## Glycerophosphoryl diester phosphodiesterase (ugpQ) in Bordetella pertussis

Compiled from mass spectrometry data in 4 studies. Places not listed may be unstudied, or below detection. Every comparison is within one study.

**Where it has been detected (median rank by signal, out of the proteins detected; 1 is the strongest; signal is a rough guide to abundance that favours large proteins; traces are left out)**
  cultured cells  rank 520 of 1500 (4 studies, 330 to 620)

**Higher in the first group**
  iron-depleted vs iron-replete medium, wild type [Bordetella pertussis Tohama I cultured in Steiner-Scholte medium]: 1.9× (n=4)
  iron-depleted vs iron-replete medium, hfq mutant [Bordetella pertussis Tohama I cultured in Steiner-Scholte medium]: 2.4× (n=4)